SAUSA300_2315 (Uncharacterized lipoprotein SAUSA300_2315), Staphylococcus aureus

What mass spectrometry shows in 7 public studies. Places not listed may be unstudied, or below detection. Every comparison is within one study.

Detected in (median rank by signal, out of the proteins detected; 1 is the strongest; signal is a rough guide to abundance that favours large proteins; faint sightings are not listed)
- cultured cells [rank 400 of 1400 (7 studies, 57 to 640)]

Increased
- 16 h vs 3 h of growth — cells of Staphylococcus aureus USA300 LAC grown in TSB — 3.8-fold (n=4)
- 6 h vs 3 h of growth — secreted proteins from Staphylococcus aureus USA300 LAC cultures grown in TSB — 3.2-fold (n=4)
- 16 h vs 3 h of growth — secreted proteins from Staphylococcus aureus USA300 LAC cultures grown in TSB — 16-fold (n=4)
- growth in milk vs growth on bovine serum — Staphylococcus aureus JE2 (MRSA) cultures grown on agar — 4.2-fold (n=5)

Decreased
- growth on bovine serum vs growth on BHI — Staphylococcus aureus JE2 (MRSA) cultures grown on agar — 7.8-fold (n=5)
- growth in milk vs growth on BHI — Staphylococcus aureus JE2 (MRSA) cultures grown on agar — 1.7-fold (n=5)